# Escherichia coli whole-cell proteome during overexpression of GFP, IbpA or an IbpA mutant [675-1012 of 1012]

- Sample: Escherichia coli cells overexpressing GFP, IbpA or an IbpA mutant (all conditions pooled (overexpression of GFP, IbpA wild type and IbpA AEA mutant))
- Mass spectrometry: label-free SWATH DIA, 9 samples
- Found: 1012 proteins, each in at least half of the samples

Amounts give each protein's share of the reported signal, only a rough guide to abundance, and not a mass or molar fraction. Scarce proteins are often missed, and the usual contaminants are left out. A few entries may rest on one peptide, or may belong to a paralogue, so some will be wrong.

Gene	Description	Share (ppm)
bamE	Outer membrane protein assembly factor BamE	52
rimM	Ribosome maturation factor RimM	52
lepB	Signal peptidase I	52
malT	HTH-type transcriptional regulator MalT	51
rluC	Ribosomal large subunit pseudouridine synthase C	51
gpsA	Glycerol-3-phosphate dehydrogenase [NAD(P)+]	50
uraA	Uracil permease	50
damX	Cell division protein DamX	50
ltaE	Low specificity L-threonine aldolase	50
yfcL	Uncharacterized protein YfcL	50
lpxA	Acyl-[acyl-carrier-protein]--UDP-N-acetylglucosamine O-acyltransferase	49
gltI	Glutamate/aspartate import solute-binding protein	49
uspE	Universal stress protein E	49
mgsA	Methylglyoxal synthase	48
yrdA	Protein YrdA	48
tsaD	tRNA N6-adenosine threonylcarbamoyltransferase	48
rbsA	Ribose import ATP-binding protein RbsA	48
nrdD	Anaerobic ribonucleoside-triphosphate reductase	47
nagB	Glucosamine-6-phosphate deaminase	47
mtlA	PTS system mannitol-specific EIICBA component	47
dppF	Dipeptide transport ATP-binding protein DppF	47
mglA	Galactose/methyl galactoside import ATP-binding protein MglA	46
csrA	Carbon storage regulator	46
gstA	Glutathione S-transferase GstA	46
hflX	GTPase HflX	46
moeA	Molybdopterin molybdenumtransferase	46
era	GTPase Era	46
yhbS	Uncharacterized N-acetyltransferase YhbS	45
nanT	Sialic acid transporter NanT	45
rraB	Regulator of ribonuclease activity B	45
xthA	Exodeoxyribonuclease III	45
ilvE	Branched-chain-amino-acid aminotransferase	44
ycfP	UPF0227 protein YcfP	44
ilvC	Ketol-acid reductoisomerase (NADP(+))	44
ubiK	Ubiquinone biosynthesis accessory factor UbiK	44
yfgM	Ancillary SecYEG translocon subunit	44
oppB	Oligopeptide transport system permease protein OppB	44
pntB	NAD(P) transhydrogenase subunit beta	44
panD	Aspartate 1-decarboxylase	43
trmJ	tRNA (cytidine/uridine-2'-O-)-methyltransferase TrmJ	43
dnaN	Beta sliding clamp	43
codA	Cytosine deaminase	42
atpC	ATP synthase epsilon chain	41
mog	Molybdopterin adenylyltransferase	41
nuoE	NADH-quinone oxidoreductase subunit E	41
mnmA	tRNA-specific 2-thiouridylase MnmA	41
yicC	Endoribonuclease YicC	41
speD	S-adenosylmethionine decarboxylase proenzyme	40
cysN	Sulfate adenylyltransferase subunit 1	40
roxA	Ribosomal protein uL16 3-hydroxylase	39
guaC	GMP reductase	39
srmB	ATP-dependent RNA helicase SrmB	39
yjiA	Zinc chaperone YjiA	39
slyA	Transcriptional regulator SlyA	39
ydcS	Bifunctional polyhydroxybutyrate synthase / ABC transporter periplasmic binding protein	39
ispB	Octaprenyl diphosphate synthase	39
hxpB	Hexitol phosphatase B	38
plaP	Low-affinity putrescine importer PlaP	37
yhiI	Uncharacterized protein YhiI	37
galE	UDP-glucose 4-epimerase	37
rsmA	Ribosomal RNA small subunit methyltransferase A	37
thrA	Bifunctional aspartokinase/homoserine dehydrogenase 1	36
asnA	Aspartate--ammonia ligase	36
yiaF	Uncharacterized protein YiaF	36
malX	PTS system maltose-specific EIICB component	36
dapB	4-hydroxy-tetrahydrodipicolinate reductase	36
zapD	Cell division protein ZapD	35
dtpA	Dipeptide and tripeptide permease A	35
malY	Protein MalY	35
tas	Protein tas	35
fdhE	Protein FdhE	35
aphA	Class B acid phosphatase	35
rnr	Ribonuclease R	35
rdgC	Recombination-associated protein RdgC	35
dcyD	D-cysteine desulfhydrase	35
ycdX	Probable phosphatase YcdX	35
hisB	Histidine biosynthesis bifunctional protein HisB	34
lamB	Maltoporin	34
fadB	Fatty acid oxidation complex subunit alpha	34
tnaB	Low affinity tryptophan permease	34
ruvA	Holliday junction branch migration complex subunit RuvA	34
yeaG	Serine/threonine kinase YeaG	34
hflD	High frequency lysogenization protein HflD	33
trhP	tRNA hydroxylation protein P	33
ftsE	Cell division ATP-binding protein FtsE	33
lldP	L-lactate permease	33
ubiG	Ubiquinone biosynthesis O-methyltransferase	33
trpE	Anthranilate synthase component 1	33
trxC	Thioredoxin 2	32
darP	Dual-action ribosomal maturation protein DarP	32
ydcI	Uncharacterized HTH-type transcriptional regulator YdcI	32
mprA	Transcriptional repressor MprA	32
hscB	Co-chaperone protein HscB	32
rlmI	Ribosomal RNA large subunit methyltransferase I	32
gsk	Guanosine-inosine kinase	32
ydcF	Protein YdcF	32
glpT	Glycerol-3-phosphate transporter	31
sdhC	Succinate dehydrogenase cytochrome b556 subunit	31
psd	Phosphatidylserine decarboxylase proenzyme	31
yajL	Protein/nucleic acid deglycase 3	30
glnP	Glutamine transport system permease protein GlnP	30
rcnB	Nickel/cobalt homeostasis protein RcnB	30
rluD	Ribosomal large subunit pseudouridine synthase D	30
tsaC	Threonylcarbamoyl-AMP synthase	30
yigI	Medium/long-chain acyl-CoA thioesterase YigI	30
lolD	Lipoprotein-releasing system ATP-binding protein LolD	30
dhaL	PEP-dependent dihydroxyacetone kinase, ADP-binding subunit DhaL	29
ybaL	Putative cation/proton antiporter YbaL	29
amn	AMP nucleosidase	29
ftsA	Cell division protein FtsA	29
fadE	Acyl-coenzyme A dehydrogenase	29
murD	UDP-N-acetylmuramoylalanine--D-glutamate ligase	28
ytfJ	Uncharacterized protein YtfJ	28
grcA	Autonomous glycyl radical cofactor	28
kgtP	Alpha-ketoglutarate permease	28
yqgE	UPF0301 protein YqgE	28
hrpA	ATP-dependent RNA helicase HrpA	28
ispH	4-hydroxy-3-methylbut-2-enyl diphosphate reductase	28
tesB	Acyl-CoA thioesterase 2	28
hemY	Protein HemY	28
yciT	Uncharacterized HTH-type transcriptional regulator YciT	28
ihfB	Integration host factor subunit beta	27
ybjX	Uncharacterized protein YbjX	27
folA	Dihydrofolate reductase	27
ybiT	Probable ATP-binding protein YbiT	27
rlmM	Ribosomal RNA large subunit methyltransferase M	27
yheS	Probable ATP-binding protein YheS	27
pdxH	Pyridoxine/pyridoxamine 5'-phosphate oxidase	26
garR	2-hydroxy-3-oxopropionate reductase	26
tktB	Transketolase 2	26
ubiD	3-octaprenyl-4-hydroxybenzoate carboxy-lyase	26
yecJ	Uncharacterized protein YecJ	26
lexA	LexA repressor	26
yqcC	Uncharacterized protein YqcC	26
gmk	Guanylate kinase	25
yhbW	Luciferase-like monooxygenase	25
lolB	Outer-membrane lipoprotein LolB	25
rlmE	Ribosomal RNA large subunit methyltransferase E	25
matP	Macrodomain Ter protein	25
oppC	Oligopeptide transport system permease protein OppC	25
yggL	Uncharacterized protein YggL	25
yecF	Uncharacterized protein YecF	24
pdxJ	Pyridoxine 5'-phosphate synthase	24
ykgF	Uncharacterized electron transport protein YkgF	24
yrbL	Uncharacterized protein YrbL	24
sra	Stationary-phase-induced ribosome-associated protein	24
mnmE	tRNA modification GTPase MnmE	24
ahr	Aldehyde reductase Ahr	24
queE	7-carboxy-7-deazaguanine synthase	24
dhaK	PEP-dependent dihydroxyacetone kinase, dihydroxyacetone-binding subunit DhaK	23
fadL	Long-chain fatty acid transport protein	23
hisG	ATP phosphoribosyltransferase	23
ycaC	Probable hydrolase YcaC	22
nfsA	Oxygen-insensitive NADPH nitroreductase	22
dxs	1-deoxy-D-xylulose-5-phosphate synthase	22
mtlD	Mannitol-1-phosphate 5-dehydrogenase	22
corA	Magnesium transport protein CorA	22
yecA	Uncharacterized protein YecA	22
gnsA	Protein GnsA	22
rodZ	Cytoskeleton protein RodZ	22
uspG	Universal stress protein UP12	22
wbbL	Rhamnosyltransferase WbbL	21
frmR	Transcriptional repressor FrmR	21
nanY	2,7-anhydro-N-acetylneuraminate hydratase	21
iadA	Isoaspartyl dipeptidase	21
ydiJ	D-2-hydroxyglutarate dehydrogenase	20
yjbJ	UPF0337 protein YjbJ	20
tehB	Tellurite methyltransferase	20
atpB	ATP synthase subunit a	20
ydcY	Uncharacterized protein YdcY	20
narL	Nitrate/nitrite response regulator protein NarL	20
zntA	Zinc/cadmium/lead-transporting P-type ATPase	20
cysI	Sulfite reductase [NADPH] hemoprotein beta-component	20
mukF	Chromosome partition protein MukF	20
ispF	2-C-methyl-D-erythritol 2,4-cyclodiphosphate synthase	20
nagC	DNA-binding transcriptional dual regulator NagC	19
tmk	Thymidylate kinase	19
ansA	L-asparaginase 1	19
murF	UDP-N-acetylmuramoyl-tripeptide--D-alanyl-D-alanine ligase	19
intF	Prophage integrase IntF	19
ytfQ	Galactofuranose-binding protein YtfQ	19
chrR	Quinone reductase	19
ligA	DNA ligase	19
frdA	Fumarate reductase flavoprotein subunit	19
rlpA	Endolytic peptidoglycan transglycosylase RlpA	19
aroB	3-dehydroquinate synthase	19
epmA	Elongation factor P--(R)-beta-lysine ligase	18
serA	D-3-phosphoglycerate dehydrogenase	18
yfdH	Prophage bactoprenol glucosyl transferase homolog	18
dsdA	D-serine dehydratase	18
wecC	UDP-N-acetyl-D-mannosamine dehydrogenase	18
pncA	Nicotinamidase	18
ilvG	Putative acetolactate synthase isozyme 2 large subunit	18
truD	tRNA pseudouridine synthase D	17
nupC	Nucleoside permease NupC	17
ispA	Farnesyl diphosphate synthase	17
rpiB	Ribose-5-phosphate isomerase B	17
ybhC	Putative acyl-CoA thioester hydrolase YbhC	17
yciH	Uncharacterized protein YciH	16
alaC	Glutamate-pyruvate aminotransferase AlaC	16
ybaK	Cys-tRNA(Pro)/Cys-tRNA(Cys) deacylase YbaK	16
mppA	Periplasmic murein peptide-binding protein MppA	16
rsfS	Ribosomal silencing factor RsfS	16
prmA	Ribosomal protein L11 methyltransferase	16
pcnB	Poly(A) polymerase I	16
lpoB	Penicillin-binding protein activator LpoB	16
manY	PTS system mannose-specific EIIC component	16
murC	UDP-N-acetylmuramate--L-alanine ligase	16
lgt	Phosphatidylglycerol--prolipoprotein diacylglyceryl transferase	15
yfdI	Uncharacterized protein YfdI	15
yqcA	Flavodoxin YqcA	15
panZ	PanD regulatory factor	15
yihD	Protein YihD	15
murE	UDP-N-acetylmuramoyl-L-alanyl-D-glutamate--2,6-diaminopimelate ligase	15
folB	Dihydroneopterin aldolase	15
yehZ	Glycine betaine-binding protein YehZ	15
creA	Protein CreA	15
yfcD	Uncharacterized Nudix hydrolase YfcD	15
proW	Glycine betaine/proline betaine transport system permease protein ProW	15
trpGD	Bifunctional protein TrpGD	14
yccF	Inner membrane protein YccF	14
coaA	Pantothenate kinase	14
allR	HTH-type transcriptional repressor AllR	14
folD	Bifunctional protein FolD	14
pncB	Nicotinate phosphoribosyltransferase	14
btuB	Vitamin B12 transporter BtuB	14
tatB	Sec-independent protein translocase protein TatB	14
pdxK	Pyridoxine/pyridoxal/pyridoxamine kinase	14
ppsR	Phosphoenolpyruvate synthase regulatory protein	14
mutS	DNA mismatch repair protein MutS	14
folC	Dihydrofolate synthase/folylpolyglutamate synthase	14
yeiQ	Uncharacterized oxidoreductase YeiQ	13
fumC	Fumarate hydratase class II	13
emtA	Endo-type membrane-bound lytic murein transglycosylase A	13
ydcL	Uncharacterized lipoprotein YdcL	13
thyA	Thymidylate synthase	13
msyB	Acidic protein MsyB	13
yebV	Uncharacterized protein YebV	13
folE	GTP cyclohydrolase 1	13
otsA	Trehalose-6-phosphate synthase	13
pdxI	Pyridoxine 4-dehydrogenase	13
trmA	tRNA/tmRNA (uracil-C(5))-methyltransferase	13
dld	Quinone-dependent D-lactate dehydrogenase	13
gstB	Glutathione S-transferase GstB	13
rnt	Ribonuclease T	13
ruvB	Holliday junction branch migration complex subunit RuvB	13
wbbK	Putative glycosyltransferase WbbK	13
yejL	UPF0352 protein YejL	13
ydiH	Uncharacterized protein YdiH	13
ubiC	Chorismate pyruvate-lyase	12
glgA	Glycogen synthase	12
yggS	Pyridoxal phosphate homeostasis protein	12
dhaM	PEP-dependent dihydroxyacetone kinase, phosphoryl donor subunit DhaM	12
aroE	Shikimate dehydrogenase (NADP(+))	12
gshA	Glutamate--cysteine ligase	12
cydB	Cytochrome bd-I ubiquinol oxidase subunit 2	12
prfA	Peptide chain release factor RF1	12
mscL	Large-conductance mechanosensitive channel	12
ygiC	Putative acid--amine ligase YgiC	12
grxB	Glutaredoxin 2	11
rihA	Pyrimidine-specific ribonucleoside hydrolase RihA	11
yfaY	NMN amidohydrolase-like protein YfaY	11
hmp	Flavohemoprotein	11
cra	Catabolite repressor/activator	11
trkA	Trk system potassium uptake protein TrkA	11
arcB	Aerobic respiration control sensor protein ArcB	11
yqeF	Probable acetyl-CoA acetyltransferase	11
tgt	Queuine tRNA-ribosyltransferase	10
yieP	Uncharacterized HTH-type transcriptional regulator YieP	10
secF	Protein translocase subunit SecF	10
trhO	tRNA uridine(34) hydroxylase	10
yeeZ	Protein YeeZ	10
modE	DNA-binding transcriptional dual regulator ModE	10
alaA	Glutamate-pyruvate aminotransferase AlaA	10
iraP	Anti-adapter protein IraP	10
mnmG	tRNA uridine 5-carboxymethylaminomethyl modification enzyme MnmG	9.9
yfgD	Uncharacterized protein YfgD	9.9
ppx	Exopolyphosphatase	9.9
gntR	HTH-type transcriptional regulator GntR	9.8
hcxB	Hydroxycarboxylate dehydrogenase B	9.7
relA	GTP pyrophosphokinase	9.7
yigL	Pyridoxal phosphate phosphatase YigL	9.6
dusA	tRNA-dihydrouridine(20/20a) synthase	9.5
ddlB	D-alanine--D-alanine ligase B	9.4
yqfB	N(4)-acetylcytidine amidohydrolase	9.2
narP	Nitrate/nitrite response regulator protein NarP	8.9
sdaA	L-serine dehydratase 1	8.8
oxyR	DNA-binding transcriptional dual regulator OxyR	8.7
rsgA	Small ribosomal subunit biogenesis GTPase RsgA	8.5
wzzE	ECA polysaccharide chain length modulation protein	8.4
queA	S-adenosylmethionine:tRNA ribosyltransferase-isomerase	8.4
cyaY	Iron-sulfur cluster assembly protein CyaY	8.3
glgP	Glycogen phosphorylase	8.3
yhhX	Uncharacterized oxidoreductase YhhX	8.2
rsmI	Ribosomal RNA small subunit methyltransferase I	8
pdhR	Pyruvate dehydrogenase complex repressor	7.9
purH	Bifunctional purine biosynthesis protein PurH	7.8
lplA	Lipoate-protein ligase A	7.8
yceF	7-methyl-GTP pyrophosphatase	7.5
ubiX	Flavin prenyltransferase UbiX	7.3
ftsX	Cell division protein FtsX	7.3
qorA	Quinone oxidoreductase 1	7.2
frdB	Fumarate reductase iron-sulfur subunit	7.1
yjcH	Inner membrane protein YjcH	7
nhaB	Na(+)/H(+) antiporter NhaB	7
ybjI	5-amino-6-(5-phospho-D-ribitylamino)uracil phosphatase YbjI	7
degQ	Periplasmic pH-dependent serine endoprotease DegQ	6.9
thiL	Thiamine-monophosphate kinase	6.9
sdhE	FAD assembly factor SdhE	6.6
dppD	Dipeptide transport ATP-binding protein DppD	6.6
mrcB	Penicillin-binding protein 1B	6.5
gss	Bifunctional glutathionylspermidine synthetase/amidase	6.4
ykgG	Uncharacterized protein YkgG	6.4
yebO	Uncharacterized protein YebO	6
gcvH	Glycine cleavage system H protein	5.9
galT	Galactose-1-phosphate uridylyltransferase	5.8
znuA	High-affinity zinc uptake system protein ZnuA	5.8
ravA	Regulatory ATPase RavA	5.7
metC	Cystathionine beta-lyase MetC	5.7
fucO	Lactaldehyde reductase	5.6
trpC	Tryptophan biosynthesis protein TrpCF	5
xylF	D-xylose-binding periplasmic protein	5
rpoN	RNA polymerase sigma-54 factor	5
lpxT	Lipid A 1-diphosphate synthase	5
yceH	UPF0502 protein YceH	4.9
ilvD	Dihydroxy-acid dehydratase	4.9
ygiF	Inorganic triphosphatase	4.8
ptsP	Phosphoenolpyruvate-dependent phosphotransferase system	4.7
hsdS	Type I restriction enzyme EcoKI specificity subunit	4.5
sufA	Iron-sulfur cluster assembly protein SufA	3.8
lapB	Lipopolysaccharide assembly protein B	3.6
eptC	Phosphoethanolamine transferase EptC	3.5
pqiC	Intermembrane transport lipoprotein PqiC	3.3
ppk	Polyphosphate kinase	2.9
cytR	HTH-type transcriptional repressor CytR	2.9
alsK	D-allose kinase	2.6
purT	Formate-dependent phosphoribosylglycinamide formyltransferase	2.6
exuT	Hexuronate transporter	1.5